Title: PF3D7_1107100, Nucleic acid binding protein, putative, Plasmodium falciparum [Q8IIT2]

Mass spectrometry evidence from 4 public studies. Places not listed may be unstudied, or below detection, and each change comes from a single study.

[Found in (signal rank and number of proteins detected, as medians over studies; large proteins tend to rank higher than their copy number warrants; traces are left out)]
gametocytes — no. 1900 of 4300 (1 study)
stage V gametocytes — no. 1500 of 2300 (1 study)
cultured cells — no. 2100 of 3900 (2 studies, 1700 to 2500)
asexual blood stage (Plasmodium falciparum with Homo sapiens) — no. 3300 of 5900 (1 study)

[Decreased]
Plasmodium falciparum gametocytes in cultured human red blood cells; GD1 knockout vs wild type, day 3: 1.5x (n=5)
Plasmodium falciparum gametocytes in cultured human red blood cells; GD1 knockout vs wild type, day 5: 2.5x (n=5)